# EXL2 – Protein EXORDIUM-like 2, Arabidopsis thaliana

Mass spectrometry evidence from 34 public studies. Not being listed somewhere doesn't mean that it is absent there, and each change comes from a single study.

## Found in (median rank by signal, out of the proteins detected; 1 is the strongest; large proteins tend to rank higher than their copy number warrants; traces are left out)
- seed  no. 380 of 4600 (2 studies, 360 to 400)
- root  no. 930 of 5700 (6 studies, 420 to 5300)
- cell suspension culture  no. 1000 of 4800 (1 study)
- dry seed  no. 860 of 2800 (1 study)
- shoot  no. 1300 of 5200 (4 studies, 950 to 1800)
- leaf trichomes  no. 660 of 940 (1 study)
- seedling (Arabidopsis thaliana with Actinacidiphila bryophytorum)  no. 1200 of 2400 (1 study)
- seedling  no. 1800 of 4700 (11 studies, middle half 1600 to 2500)
- seedling (Arabidopsis thaliana with Actinacidiphila cocklensis)  no. 1400 of 2400 (1 study)
- leaf  no. 1700 of 3000 (2 studies, 1100 to 2300)
- whole plant  no. 3500 of 6500 (3 studies, 1600 to 3700)

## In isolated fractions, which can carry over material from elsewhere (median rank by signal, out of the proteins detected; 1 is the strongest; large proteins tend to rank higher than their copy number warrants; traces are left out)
- seed, monosomes  no. 430 of 6300 (1 study)
- root, plasma membrane  no. 490 of 4800 (1 study)
- leaf apoplast, apoplastic fluid (Arabidopsis thaliana with Albugo candida)  no. 360 of 2000 (1 study)
- leaf apoplast, apoplastic fluid  no. 310 of 1400 (2 studies, 130 to 490)
- seed, polysomes  no. 800 of 5300 (1 study)
- leaf apoplast, apoplastic fluid (Arabidopsis thaliana with Albugo laibachii)  no. 580 of 2000 (1 study)
- cell suspension culture, soluble fraction  no. 1400 of 6000 (1 study)

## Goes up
- pNHP1 line vs wild type — leaves of 28-day-old Arabidopsis thaliana plants — quantified only in pNHP1 (n=3)
- pNHP2 line vs wild type — leaves of 28-day-old Arabidopsis thaliana plants — quantified only in pNHP2 (n=3)
- heterozygous uS10c deletion vs wild type — 3-day-old Arabidopsis thaliana seedlings — 6.8× (n=3)
- bpg2 mutant with heterozygous uS10c deletion vs wild type — 3-day-old Arabidopsis thaliana seedlings — 7.6× (n=3)
- var1-1 mutant vs wild type, under cold stress at 12 °C — whole Arabidopsis thaliana plants — 2.7× (n=3)
- carbon starvation vs control with carbon — Arabidopsis thaliana Col-0 plants — 2× (n=4)
- carbon starvation vs control with carbon, in atg5 knockout — Arabidopsis thaliana plants — 1.5× (n=4)
- carbon starvation vs control with carbon, in atg7 knockout — Arabidopsis thaliana plants — 2.7× (n=4)

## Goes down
- proUBQ10::sfGFP-MfnG (OMY-producing) vs wild type — roots of 14-day-old Arabidopsis thaliana seedlings grown on MS Gelzan plates — 2× (n=3)
- 48 h vs 26 h after imbibition — seeds of Arabidopsis thaliana Col-0 — 2.6× (n=3)
- 72 h white light vs 0 h (etiolated) — whole seedlings of Arabidopsis thaliana Col-0 grown 3 days in the dark — 1.5× (n=3)
- 150 mM NaCl for 2 days vs untreated, in Col-0 — seedlings of Arabidopsis thaliana Col-0 — 4.5× (n=3)
- proUBQ10::sfGFP-MfnG (OMY-producing) vs wild type — shoots of 14-day-old Arabidopsis thaliana seedlings grown on MS Gelzan plates — 2× (n=3)
- nitrogen starvation vs control with nitrogen — Arabidopsis thaliana Col-0 plants — 2.9× (n=4)
- nitrogen starvation vs control with nitrogen, in atg5 knockout — Arabidopsis thaliana plants — 7.4× (n=4)
- nitrogen starvation vs control with nitrogen, in atg7 knockout — Arabidopsis thaliana plants — 5.4× (n=4)
- nitrogen starvation vs control with nitrogen, in atg8 nine-gene mutant — Arabidopsis thaliana plants — 4.1× (n=4)

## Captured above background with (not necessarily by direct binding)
- FER-GFP pull-down vs Lti6b-GFP pull-down, both Silwet mock treated — anti-GFP pull-downs from rosettes of 5-week-old Arabidopsis thaliana Col-0 plants — 2× (n=4)
- AtGRP7 RNA bait pull-down vs empty beads — AtGRP7 RNA-bait pull-downs from nuclear protein extract of Arabidopsis thaliana seedlings vs empty-bead pull-downs from nuclear protein extract of Arabidopsis thaliana seedlings — 8.3× (n=4)